## Positive-ion lipid profile of mouse primary cortical neurons cultured without astrocyte-conditioned medium

Cortical neurons were dissociated from embryonic day 17 C57BL/6 mouse embryos and grown for 7 days in Neurobasal/B27 medium without any astrocyte-conditioned medium. Lipids were extracted with methyl tert-butyl ether and methanol, matched to protein, and measured by targeted reversed-phase LC-MRM in positive-ion mode. This mode covers phosphatidylcholines, including ether-linked forms, lysophosphatidylcholines, sphingomyelins, ceramides and hexosyl- and lactosylceramides.

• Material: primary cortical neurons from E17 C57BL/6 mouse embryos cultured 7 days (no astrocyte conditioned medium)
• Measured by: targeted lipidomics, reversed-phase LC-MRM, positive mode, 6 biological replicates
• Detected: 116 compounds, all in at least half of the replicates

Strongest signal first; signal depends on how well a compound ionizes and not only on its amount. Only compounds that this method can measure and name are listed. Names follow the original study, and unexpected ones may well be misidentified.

• PC 32:0
• PC 30:0
• PC 34:1
• PC 32:1
• PC 36:4
• PC 38:4
• PC 34:0
• PC 36:1
• PC 34:2
• PC 36:2
• PC 38:5
• PC 36:3
• PC 40:6
• PC 38:6
• PC 40:5
• SM 18:1;O2/18:0
• PC 38:3
• PC O-32:0
• Cer 18:1;O2/18:0
• PC O-34:1
• SM 18:1;O2/16:0
• PC 40:7
• PC 40:4
• PC 36:0
• SM 18:1;O2/22:0
• Cer 18:1;O2/16:0
• PC O-34:0
• PC 42:5
• GalCer 18:1;O2/18:0
• LPC 16:0
• PC 42:6
• PC O-30:0
• PC 38:2
• PC O-32:1
• PC O-38:0
• PC O-38:4
• PC O-38:5
• PC 42:7
• PC O-34:2
• PC O-36:1
• SM 18:1;O2/24:1
• PC O-40:5
• PC O-36:4
• LPC 18:0
• PC O-40:6
• PC O-36:2
• SM 18:1;O2/20:0
• PC O-40:7
• SM 18:1;O2/24:0
• PC O-38:6
• PC O-40:4
• PC O-36:3
• Cer 18:1;O2/16:1
• LacCer 18:1;O2/18:0
• LPC 18:1
• PC 38:1
• PC O-38:3
• SM 18:1;O2/18:1
• PC O-36:0
• SM 18:0;O2/18:0
• GalCer 18:1;O2/16:0
• PC O-38:1
• Cer 18:1;O2/24:1
• LacCer 18:1;O2/16:0
• SM 18:0;O2/16:0
• Cer 18:1;O2/20:0
• GalCer 18:1;O2/22:0
• PC O-42:6
• PC O-38:2
• PC O-42:5
• Cer 18:1;O2/22:0
• LPC 16:1
• GalCer 18:1;O2/24:0
• LPC 20:4
• GalCer 18:1;O2/24:1
• GalCer 18:1;O2/20:0
• Cer 18:1;O2/24:0
• SM 18:1;O2/22:1
• SM 18:1;O2/16:1
• GalCer 18:0;O2/18:0
• Cer 18:1;O2/18:1
• LacCer 18:1;O2/24:1
• SM 18:0;O2/24:1
• LacCer 18:1;O2/22:0
• SM 18:0;O2/18:1
• SM 18:1;O2/20:1
• LacCer 18:1;O2/24:0
• GalCer 18:1;O2/18:1
• LPC O-18:0
• LPC 20:3
• LacCer 18:1;O2/20:0
• Cer 18:1;O2/22:1
• LPC 20:1
• GalCer 18:0;O2/18:1
• LPC 20:2
• SM 18:0;O2/22:0
• LPC O-16:0
• GalCer 18:1;O2/26:0
• GalCer 18:0;O2/16:0
• GalCer 18:1;O2/22:1
• LacCer 18:1;O2/22:1
• SM 18:1;O2/26:1
• Cer 18:1;O2/20:1
• LPC 20:0
• SM 18:0;O2/24:0
• SM 18:1;O2/26:0
• GalCer 18:0;O2/22:0
• LPC O-18:1
• GalCer 18:0;O2/20:0
• LPC O-20:0
• GalCer 18:0;O2/24:1
• GalCer 18:0;O2/24:0
• GalCer 18:1;O2/20:1
• GalCer 18:1;O2/26:1
• GalCer 18:0;O2/16:1
• GalCer 18:1;O2/16:1

Diacyl phosphatidylcholines dominate, led by saturated and monounsaturated species such as PC 32:0, PC 30:0 and PC 34:1. Among sphingolipids, the stearoyl (18:0) sphingomyelin and ceramide rank highest, which fits the preference of neurons for ceramide synthase 1 products.